**Danio rerio Cytochrome P450 8B3 (cyp8b1.3) [A0A2R8QC82]**

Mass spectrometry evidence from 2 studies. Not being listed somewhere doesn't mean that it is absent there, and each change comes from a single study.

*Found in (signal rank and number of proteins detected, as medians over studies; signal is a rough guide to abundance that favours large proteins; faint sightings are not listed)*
sperm — no. 770 of 4700 (1 study)

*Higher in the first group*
day 28 (late stationary phase) vs day 4 (early exponential phase) [zebrafish PAC2 embryonic cell line cultured cells]: 4.4× (n=3)
day 18 (early stationary phase) vs day 7 (mid-exponential phase) [zebrafish PAC2 embryonic cell line cultured cells]: 4.6× (n=3)